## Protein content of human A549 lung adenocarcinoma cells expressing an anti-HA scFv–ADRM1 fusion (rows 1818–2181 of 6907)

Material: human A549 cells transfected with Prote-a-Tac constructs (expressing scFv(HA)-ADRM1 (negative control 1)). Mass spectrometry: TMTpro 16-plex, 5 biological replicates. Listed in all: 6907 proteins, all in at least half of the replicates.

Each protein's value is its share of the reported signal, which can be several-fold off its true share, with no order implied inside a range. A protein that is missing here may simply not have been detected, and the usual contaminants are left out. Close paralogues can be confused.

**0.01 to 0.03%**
AAK1; AATF; ABCC3; ABI1; ACBD3; ACP1; ADD3; AHCYL1.
AIFM2; AK1; ARF6; ARFGAP1; ARFGAP2; ARGLU1; ARHGAP12; ARHGAP17.
ARHGEF2; ARL8B; ARPC1A; ATP1B3; ATP5MG; ATP6V1E1; AUP1; B4GALT4.
BAG3; BAIAP2L1; BICC1; BICD2; BRD2; BTAF1; BYSL; CAPZA2.
CARM1; CC2D1A; CDK5RAP3; CEP131; CHAMP1; CHD1; CHD3; CHD8.
CHERP; CHMP2B; CHTOP; CLMN; CNN3; CNPY2; COPE; COPS2.
COPS3; CP; CPNE1; CPOX; CRKL; CTDP1; CYC1; DCPS.
DCTN3; DDT; DERA; DHCR7; DHX57; DIABLO; DIAPH2; DIMT1.
DIP2B; DIS3L2; DLG1; DNAJB4; DNAJC11; DNPEP; DPM1; DPP9.
ECI1; EEF1E1; EIF2B1; EIF2D; EIF3K; ELP3; EMG1; EPDR1.
EXOC3; EXOC8; FADS2; FAM91A1; FASTKD2; FECH; FKBP1A; FMNL1.
FTH1; FTL; FXR2; GALM; GATAD2A; GLA; GMDS; GNA13.
GNAI2; GNPAT; GOLGA2; GOLPH3; GPS1; GRB2; GRWD1; GTF3C3.
H1-5; HDAC2; HDGFL2; HIBADH; HIBCH; HINT2; HNRNPLL; HTT.
IFI35; ILK; ILKAP; INPPL1; IQGAP3; IST1; ITGB4; KIAA1217.
KIDINS220; KIF15; KIF1B; KIF3B; KIFBP; KIFC1; KIFC3; KLC2.
LARP4; LRSAM1; LTN1; LUC7L2; MAD1L1; MAP2K1; MAPK1; MAPK3.
MCTS1; MDC1; MGST1; MID1; MLKL; MRPL1; MRPL19; MRPL22.
MRPL38; MRPL39; MRPL44; MRPL45; MRPL58; MRPS34; MRPS35; MSH3.
MTPN; MTX1; MYDGF; MYO9B; NAA50; NCOA5; NCOR1; NCSTN.
NDUFA13; NDUFA4; NDUFV2; NEK9; NIP7; NLE1; NOL8; NOP16.
NTPCR; NUB1; NUDT9; NUP50; NUP62; NUP88; OCRL; OGA.
ORC3; OSBPL8; OXA1L; P4HA2; PAPSS1; PARVA; PATL1; PBXIP1.
PCF11; PDCD10; PDCD6; PDXDC1; PELP1; PEPD; PFDN5; PFKFB3.
PGRMC2; PHF3; PHIP; PHKB; PIP4K2C; PITPNA; PKP3; PLCG1.
PMPCA; PMPCB; PNO1; POLA1; POLD3; POLRMT; POP1; PPA2.
PPFIA1; PPIF; PPIL1; PPIP5K2; PPM1B; PPP3CA; PRKAG1; PRPF4.
PSMB6; PSMF1; PTPN2; PTPRF; PYCR1; RAB3GAP1; RAB8A; RABEP1.
RABGAP1; RBM12B; RBM19; RBM22; RCOR1; RIC8A; RPL27A; RPL7L1.
RPRD1A; RPRD1B; RPRD2; RRP8; RRP9; S100A13; SAAL1; SAMD9.
SAMM50; SEC22B; SEC24A; SEH1L; SEPTIN10; SETX; SF3B6; SGPL1.
SH2D4A; SH3GLB1; SHC1; SHMT1; SKIC8; SLC25A12; SLC4A7; SMARCA2.
SMARCE1; SMC5; SMC6; SMG8; SNRPE; SNTB2; SNU13; SNX12.
SNX27; SPECC1; SRBD1; SRFBP1; SRM; SRPRB; SSR4; STAM2.
STIM1; STRN; STXBP2; SUGP2; SUN1; SYAP1; SYNE1; SYNM.
SYNRG; TACC2; TAP1; TARS2; TBC1D15; TBL2; TES; TFIP11.
TGOLN2; THADA; TIAL1; TM9SF3; TMF1; TMX2; TRA2A; TRIM21.
TRIM47; TSFM; TST; TXNDC17; UBASH3B; UBE2I; UBE2L6; UBE3A.
UBLCP1; UBQLN4; UBXN1; UEVLD; URB1; USP36; UTP11; UTP18.
VCPIP1; VPS33B; VPS4B; VPS53; VTA1; VWA8; WDR33; WDR43.
XAB2; YARS2; YBX3; YKT6; ZC3H11A; ZC3H14; ZMYND8; ZNF622.
ZW10; ZZEF1.

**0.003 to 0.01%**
ADAM17; AIP; CAP2; CRIP2; DCTPP1; DENR; DFFA; DYNLL1; EEF1A2; FANCD2; GAK; GET3; GTF2E1; HPCAL1; IAH1; IKBKB; KANK2; LSG1; MGME1; NDUFB10; NUDT1; PKP4; PPIE; PSMD10; RFC5; RNMT; SDAD1.
SIPA1L3; STAMBP; STK24; TAX1BP1; TOR1AIP2; TRAPPC8; ZNF281.